# Rattus norvegicus Vrk1, non-specific serine/threonine protein kinase

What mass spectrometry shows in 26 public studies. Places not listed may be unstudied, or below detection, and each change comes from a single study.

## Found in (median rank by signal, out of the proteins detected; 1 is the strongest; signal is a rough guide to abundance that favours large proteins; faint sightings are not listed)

- cultured neuronal cells  #620 of 6300 (1 study)
- thymus  #660 of 3800 (1 study)
- heart primordium  #1200 of 7200 (1 study)
- INS-1 cells  #970 of 5000 (1 study)
- INS-1E cells  #1200 of 6300 (2 studies, 1000 to 1300)
- astrocytes  #970 of 3700 (1 study)
- primitive heart tube  #1600 of 7100 (1 study)
- R28 cells  #1200 of 4200 (1 study)
- RCS cells  #1200 of 3400 (1 study)
- bone marrow mesenchymal stromal cells  #2100 of 7300 (1 study)
- PC12 cells  #1700 of 3600 (1 study)
- submandibular gland  #2000 of 4700 (1 study)
- NR8383 cells  #2400 of 6000 (1 study)
- ovary  #1700 of 2400 (1 study)
- atrial cardiomyocytes  #2300 of 4400 (1 study)
- neurointermediate lobe of pituitary  #3400 of 7300 (2 studies, 2700 to 4200)
- cardiomyocytes  #3100 of 5500 (1 study)
- testis  #3400 of 5600 (1 study)
- heart  #3800 of 6500 (2 studies, 3700 to 3900)
- frontal cortex  #4100 of 6700 (1 study)
- kidney  #4900 of 7600 (2 studies, 4200 to 5600)

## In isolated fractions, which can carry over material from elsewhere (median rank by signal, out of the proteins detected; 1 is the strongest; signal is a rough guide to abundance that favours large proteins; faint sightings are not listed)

- INS-1E cells, membranes  #450 of 9300 (1 study)
- INS-1E cells, nucleus  #2000 of 9300 (1 study)

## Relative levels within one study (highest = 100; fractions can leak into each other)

- tumor cell spheroids 100, angiotumoroids 46, microvascular fragment spheroids 37
- fractions of INS-1E cells: membranes 100, whole 27, nucleus 17, cytoplasm 9

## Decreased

- angiotumoroids of primary rat breast tumor cells co-cultured with adipose-derived microvascular fragments in low-attachment culture vs spheroids of primary rat breast tumor cells grown in low-attachment culture | angiotumoroid (tumor cells plus microvascular fragments) vs tumor cell spheroid | 2.1-fold (n=4)
- membrane-enriched fraction of rat L6 myoblast cell line differentiated into myotubes | 1 day of differentiation vs undifferentiated myoblasts | 1.3-fold (n=3)
- membrane-enriched fraction of rat L6 myoblast cell line differentiated into myotubes | 3 days of differentiation vs undifferentiated myoblasts | 1.5-fold (n=3)
- membrane-enriched fraction of rat L6 myoblast cell line differentiated into myotubes | 7-day myotubes vs undifferentiated myoblasts | 1.6-fold (n=3)

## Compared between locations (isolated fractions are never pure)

- femoral bone tissue of rats | defect callus with scaffold vs contralateral bone, non-diabetic rats, 21 days | 1.5-fold lower (n=4)
- femoral bone tissue of rats | defect callus with scaffold vs contralateral bone, diabetic rats, 21 days | 1.8-fold lower (n=4)
- Rattus norvegicus INS-1E cells | cytoplasm vs total lysate | 4.9-fold lower (n=3)
- Rattus norvegicus INS-1E cells | membrane fraction vs total lysate | 2.8-fold higher (n=3)
- Rattus norvegicus INS-1E cells | nucleus vs total lysate | 1.6-fold lower (n=3)